## Serum proteome of uninfected male DBA/2 mice after DTT/acetonitrile treatment

Serum from uninfected adult male DBA/2 mice, the controls in a Plasmodium berghei ANKA model of malaria-associated ARDS, was treated with dithiothreitol and then acetonitrile. This sequential treatment precipitates disulfide-rich proteins such as albumin, along with large proteins, so that the remaining soluble proteins are easier to detect by mass spectrometry.

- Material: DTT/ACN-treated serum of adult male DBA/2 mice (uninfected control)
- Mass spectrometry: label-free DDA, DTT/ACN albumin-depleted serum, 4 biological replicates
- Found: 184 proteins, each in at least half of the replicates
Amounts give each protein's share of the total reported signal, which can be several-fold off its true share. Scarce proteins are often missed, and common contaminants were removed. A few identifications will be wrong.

| gene name | share (%) | seen in |
| --- | --- | --- |
| Alb | 28 | 4/4 |
| Apoa1 | 9.4 | 4/4 |
| Ttr | 7.2 | 4/4 |
| Apoa4 | 6.4 | 4/4 |
| Pzp | 5.1 | 4/4 |
| Apoc3 | 4.8 | 4/4 |
| Tf | 4.2 | 4/4 |
| Apoa2 | 4.2 | 4/4 |
| Hba | 4.2 | 4/4 |
| Serpina3k | 3.5 | 4/4 |
| Ahsg | 2.9 | 4/4 |
| Hbb-b1 | 2 | 4/4 |
| Serpina1b | 1.8 | 4/4 |
| Ces1c | 1.6 | 4/4 |
| Mug1 | 1.6 | 4/4 |
| F2 | 0.97 | 4/4 |
| C1s1 | 0.97 | 4/4 |
| C3 | 0.79 | 4/4 |
| Hpx | 0.68 | 4/4 |
| Apod | 0.54 | 4/4 |
| Apoc2 | 0.53 | 4/4 |
| Gc | 0.46 | 4/4 |
| B2m | 0.46 | 4/4 |
| Lcat | 0.45 | 4/4 |
| Kng1 | 0.44 | 4/4 |
| H2-Q10 | 0.43 | 4/4 |
| Clu | 0.4 | 4/4 |
| Hbb-b2 | 0.39 | 4/4 |
| Cp | 0.34 | 4/4 |
| Serpina6 | 0.31 | 4/4 |
| Serpina1c | 0.29 | 4/4 |
| Plg | 0.26 | 4/4 |
| Vtn | 0.25 | 4/4 |
| Ighm | 0.2 | 4/4 |
| Apoe | 0.2 | 4/4 |
| Jchain | 0.17 | 4/4 |
| Apoc1 | 0.15 | 4/4 |
| Psap | 0.13 | 4/4 |
| Hp | 0.12 | 4/4 |
| Apoh | 0.12 | 4/4 |
| Itih4 | 0.12 | 4/4 |
| Cfh | 0.11 | 4/4 |
| Pon1 | 0.11 | 4/4 |
| C4b | 0.092 | 4/4 |
| Serpinf2 | 0.091 | 4/4 |
| Fn1 | 0.089 | 4/4 |
| Igkc | 0.084 | 4/4 |
| Cfd | 0.081 | 4/4 |
| Cpn2 | 0.079 | 4/4 |
| Serpinc1 | 0.074 | 4/4 |
| Itih2 | 0.071 | 4/4 |
| P01654 | 0.068 | 4/4 |
| C1ra | 0.059 | 4/4 |
| Gsn | 0.059 | 4/4 |
| Itih3 | 0.057 | 4/4 |
| Orm2 | 0.055 | 4/4 |
| Pglyrp2 | 0.055 | 4/4 |
| Fetub | 0.053 | 4/4 |
| Cfi | 0.05 | 4/4 |
| Afm | 0.049 | 4/4 |
| Azgp1 | 0.048 | 4/4 |
| Cfb | 0.046 | 4/4 |
| Serpina1d | 0.045 | 4/4 |
| Itih1 | 0.041 | 4/4 |
| Inhca | 0.038 | 4/4 |
| Gpld1 | 0.037 | 4/4 |
| Actb | 0.037 | 4/4 |
| C4bpa | 0.036 | 4/4 |
| Saa1 | 0.035 | 4/4 |
| F5 | 0.034 | 4/4 |
| C8a | 0.034 | 4/4 |
| Apoc4 | 0.033 | 4/4 |
| Apcs | 0.033 | 4/4 |
| Saa4 | 0.03 | 4/4 |
| Selenop | 0.028 | 4/4 |
| Ambp | 0.027 | 4/4 |
| Orm1 | 0.027 | 4/4 |
| Krtdap | 0.025 | 4/4 |
| Cgref1 | 0.024 | 4/4 |
| Ctla2a | 0.024 | 4/4 |
| Hrg | 0.024 | 4/4 |
| Egfr | 0.022 | 4/4 |
| C8b | 0.022 | 4/4 |
| Tmsb4x | 0.021 | 4/4 |
| Serping1 | 0.021 | 4/4 |
| C8g | 0.02 | 4/4 |
| Agt | 0.02 | 4/4 |
| P01631 | 0.019 | 4/4 |
| C9 | 0.019 | 4/4 |
| Sod1 | 0.019 | 4/4 |
| Klkb1 | 0.018 | 4/4 |
| Serpina3n | 0.018 | 4/4 |
| Ighg1 | 0.016 | 4/4 |
| Grn | 0.016 | 4/4 |
| P01665 | 0.014 | 4/4 |
| P01670 | 0.013 | 4/4 |
| Apom | 0.013 | 4/4 |
| Cd5l | 0.013 | 4/4 |
| Ces1 | 0.012 | 4/4 |
| Thbs1 | 0.012 | 4/4 |
| Cpn1 | 0.012 | 4/4 |
| P03987 | 0.011 | 4/4 |
| Lifr | 0.01 | 4/4 |
| Treml1 | 0.01 | 4/4 |
| Il1rap | 0.0098 | 4/4 |
| Igkv6-17 | 0.0094 | 4/4 |
| Sod3 | 0.0089 | 4/4 |
| Gpx3 | 0.0086 | 4/4 |
| Rbp4 | 0.0083 | 4/4 |
| Qsox1 | 0.0081 | 4/4 |
| C1qa | 0.0078 | 4/4 |
| Apof | 0.0078 | 4/4 |
| Lum | 0.0077 | 4/4 |
| Scgb1a1 | 0.0076 | 4/4 |
| Cfp | 0.0068 | 4/4 |
| P01843 | 0.0067 | 4/4 |
| Mup6 | 0.0065 | 4/4 |
| Nucb1 | 0.0065 | 4/4 |
| P01807 | 0.0064 | 4/4 |
| P01878 | 0.0063 | 4/4 |
| Ighg2a | 0.0062 | 4/4 |
| Ecm1 | 0.0061 | 4/4 |
| Saa2 | 0.0058 | 4/4 |
| Pebp1 | 0.0058 | 4/4 |
| Serpind1 | 0.0057 | 4/4 |
| F10 | 0.0052 | 4/4 |
| Mup3 | 0.0046 | 4/4 |
| Col1a1 | 0.004 | 4/4 |
| Apob | 0.0039 | 4/4 |
| Ca2 | 0.0037 | 4/4 |
| Fga | 0.0037 | 4/4 |
| Acta1 | 0.0033 | 4/4 |
| Pf4 | 0.0033 | 4/4 |
| Btd | 0.0032 | 4/4 |
| C1qc | 0.0029 | 4/4 |
| Mbl1 | 0.0027 | 4/4 |
| Mbl2 | 0.0026 | 4/4 |
| P01723 | 0.0026 | 4/4 |
| Gm94 | 0.0026 | 4/4 |
| Procr | 0.0025 | 4/4 |
| Sparcl1 | 0.0025 | 4/4 |
| P01786 | 0.0023 | 4/4 |
| Igkv12-41 | 0.0023 | 4/4 |
| Igkv9-120 | 0.0023 | 4/4 |
| P10404 | 0.0023 | 4/4 |
| Col11a2 | 0.0021 | 4/4 |
| Spp1 | 0.002 | 4/4 |
| P01646 | 0.0018 | 4/4 |
| Ighg2b | 0.0018 | 4/4 |
| P01660 | 0.0017 | 4/4 |
| P06330 | 0.0017 | 4/4 |
| P01630 | 0.0017 | 4/4 |
| F12 | 0.0016 | 4/4 |
| P01662 | 0.0015 | 4/4 |
| Zyx | 0.0012 | 3/4 |
| Serpina10 | 0.0012 | 4/4 |
| Proz | 0.0012 | 4/4 |
| P01638 | 0.0012 | 4/4 |
| Marcks | 0.0012 | 4/4 |
| H2-Q8 | 0.0011 | 4/4 |
| Mb | 0.0011 | 3/4 |
| Myl6 | 0.001 | 4/4 |
| Dkk3 | 0.001 | 4/4 |
| Iglc3 | 0.001 | 4/4 |
| Lgals1 | 0.001 | 4/4 |
| Clec3b | 0.00082 | 4/4 |
| Hgfac | 0.00078 | 4/4 |
| Il18bp | 0.00074 | 4/4 |
| Serpina1a | 0.00064 | 4/4 |
| Prdx2 | 0.00062 | 4/4 |
| Gapdh | 0.0006 | 3/4 |
| P01664 | 0.00053 | 3/4 |
| Cd74 | 0.00051 | 4/4 |
| C2 | 0.00051 | 4/4 |
| Bpifa2 | 0.00043 | 3/4 |
| Pepd | 0.00039 | 4/4 |
| Rad23a | 0.00034 | 2/4 |
| Pgls | 0.0003 | 3/4 |
| Psma5 | 0.00028 | 3/4 |
| Pla2g7 | 0.00028 | 4/4 |
| Tpt1 | 0.00021 | 3/4 |
| Serpina3m | 0.00011 | 3/4 |
| Habp2 | 0.000066 | 2/4 |
| Prap1 | 0.000027 | 2/4 |

Albumin is still the most abundant protein after treatment. Small apolipoproteins (A-I, A-IV, A-II and C-III) and transthyretin rank high, as expected from a procedure that leaves smaller soluble proteins in solution.